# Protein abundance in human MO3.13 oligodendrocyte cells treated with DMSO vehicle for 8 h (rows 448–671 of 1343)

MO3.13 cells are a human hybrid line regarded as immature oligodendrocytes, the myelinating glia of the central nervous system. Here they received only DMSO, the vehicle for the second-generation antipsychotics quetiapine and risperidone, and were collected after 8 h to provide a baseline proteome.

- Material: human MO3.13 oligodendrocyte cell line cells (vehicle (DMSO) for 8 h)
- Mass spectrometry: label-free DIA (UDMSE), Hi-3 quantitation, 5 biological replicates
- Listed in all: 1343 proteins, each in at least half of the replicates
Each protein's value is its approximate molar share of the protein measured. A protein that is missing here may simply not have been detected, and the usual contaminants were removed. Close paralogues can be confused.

Rank,Gene name,Amount (%)
448,MAPRE1,0.05
449,S100A11,0.05
450,NAT10,0.05
451,DDX3X,0.05
452,KIF22,0.05
453,SMG1,0.05
454,NASP,0.049
455,HSP90AB4P,0.049
456,ILK,0.049
457,H1-0,0.049
458,RPS18,0.049
459,SLC25A6/SLC25A4,0.049
460,MAT2A/PPP1R15A/APTX/…,0.049
461,COPS4,0.049
462,ACTL6A,0.049
463,ATAD1,0.049
464,CBX3/CBX1,0.048
465,CAP1,0.048
466,S100A4,0.048
467,PLIN3,0.047
468,RPS27A/UBB/UBA52,0.047
469,RPL35,0.047
470,ARHGEF16,0.047
471,CHLSN,0.047
472,DSTN,0.047
473,TPX2,0.046
474,H2BC19P/H2BC20P,0.046
475,RCC1,0.046
476,PRKCSH,0.046
477,RFC5,0.046
478,RPS16,0.046
479,COX5A,0.046
480,IMPDH2,0.046
481,UQCRC1,0.046
482,UBE2I,0.045
483,RTCB,0.045
484,PSMC4,0.045
485,KARS1,0.045
486,MACROH2A1,0.045
487,IMMT,0.045
488,DHX30,0.045
489,SEPTIN8,0.045
490,RBM4,0.045
491,PSMB5,0.045
492,POTEJ,0.045
493,BZW2,0.045
494,SMARCC1,0.045
495,GLS,0.045
496,TMED10,0.044
497,SEPTIN9,0.044
498,NUDC,0.044
499,RPS28,0.044
500,RPL38,0.044
501,RPS19,0.044
502,XRN2,0.044
503,GNAS,0.043
504,EIF4G1,0.043
505,SUCLG1,0.043
506,IGF2BP2,0.043
507,SF3B6,0.043
508,RPS10,0.043
509,CNN2,0.043
510,RAC1/RAC2/RAC3,0.043
511,RPL13A/RPL13AP3,0.042
512,GSPT2,0.042
513,RPL3,0.042
514,PSMA3,0.042
515,SOD1,0.042
516,RPL36,0.042
517,TPPP3,0.042
518,PLOD1,0.042
519,WDR12,0.042
520,SSB,0.042
521,SHMT2,0.042
522,CCAR2,0.041
523,YBX1/YBX3,0.041
524,SARNP,0.041
525,OLA1,0.041
526,PSMA2,0.04
527,RPS15A,0.04
528,WFDC11,0.04
529,NOP58,0.04
530,FEN1,0.04
531,DDX47,0.04
532,RPS23,0.039
533,RAB39A,0.039
534,TRAP1,0.039
535,CORO1B,0.038
536,TMX1,0.038
537,FKBP8,0.038
538,ILF2,0.038
539,PRDX5,0.038
540,APEX1,0.038
541,H1-5,0.038
542,EPRS1,0.038
543,EZR,0.038
544,YWHAG,0.038
545,RAB1C,0.037
546,ACAT2,0.037
547,PPA1,0.037
548,SRSF10,0.037
549,RPL18A,0.037
550,TOMM40,0.037
551,EIF4B,0.037
552,OTUB1,0.036
553,BCAT1,0.036
554,CRTAP,0.036
555,SRSF8,0.036
556,NQO1,0.036
557,CDKN2A/CDKN2B,0.036
558,PRKAR2A,0.036
559,HNRNPAB,0.036
560,COPG1,0.036
561,SRRM1,0.036
562,MIF,0.036
563,COPE,0.036
564,PSMC6,0.035
565,MCTS1,0.035
566,SRP14,0.035
567,PDLIM7,0.035
568,TARDBP,0.035
569,MYBBP1A,0.035
570,ACTN4,0.035
571,MTREX,0.035
572,SNRPC,0.035
573,PSMD14,0.035
574,OSTC,0.035
575,EIF4G2,0.034
576,CPSF6,0.034
577,DHX15,0.034
578,API5,0.034
579,ALDOC,0.034
580,TMEM43,0.034
581,BUB3,0.034
582,DNMT1,0.034
583,RANBP1,0.034
584,SLC25A31,0.034
585,ANP32E,0.034
586,COL3A1,0.034
587,SMARCA5,0.034
588,FBLL1,0.034
589,RECQL,0.033
590,UCHL1,0.033
591,DBN1,0.033
592,HSP90AB3P,0.033
593,ATF6B,0.033
594,NT5DC1,0.033
595,LSM4,0.033
596,RBM14,0.033
597,ATP1B3,0.033
598,L3MBTL2,0.033
599,SEC11A,0.032
600,TNXB,0.032
601,RAB2B,0.032
602,BRIX1,0.032
603,HSPA1L,0.032
604,RAB1A,0.032
605,RPL31,0.032
606,ZNF207,0.032
607,FARSB,0.032
608,TYMS,0.032
609,CAP2,0.032
610,YWHAE,0.031
611,ATP6V1A,0.031
612,HNRNPH3,0.031
613,PTBP2,0.031
614,MCM6,0.031
615,PGD,0.031
616,SEPTIN11,0.031
617,SPARC,0.031
618,CRIP2,0.031
619,PGRMC1,0.03
620,SRPRB,0.03
621,PGAM1,0.03
622,PRDX4,0.03
623,TPR,0.03
624,DDX18,0.03
625,GNB1,0.03
626,ARCN1,0.03
627,PFDN2,0.03
628,NEFL,0.03
629,RAD50,0.03
630,AKAP4,0.03
631,SLC25A3,0.029
632,SNRPA,0.029
633,INA,0.029
634,CTNNA1,0.029
635,NSUN2,0.029
636,DYNLL1/DYNLL2,0.029
637,GSN,0.029
638,H2AC21,0.029
639,CTNNB1,0.029
640,FKBP10,0.029
641,GAS2L2,0.029
642,TXNDC12,0.028
643,GCC2,0.028
644,LMAN1,0.028
645,HSPA4,0.028
646,RPL34,0.028
647,PPP2R2A,0.028
648,TOP2A,0.028
649,CSTF2,0.028
650,WDFY4,0.028
651,SNU13,0.028
652,PGAM2,0.028
653,ZFYVE26/SMAP,0.028
654,CHD4,0.028
655,PABPC1L,0.028
656,SENP3,0.028
657,PSME3,0.028
658,ALDH2,0.027
659,MCCC2,0.027
660,RBM3,0.027
661,KLHL41,0.027
662,CALD1,0.027
663,ST13/ST13P5,0.027
664,CSNK1A1/CSNK1A1L,0.027
665,H1-3,0.027
666,RANBP3,0.027
667,SHANK2,0.027
668,ADAR,0.027
669,CDC5L,0.027
670,ZNF273,0.027
671,SLC25A13,0.027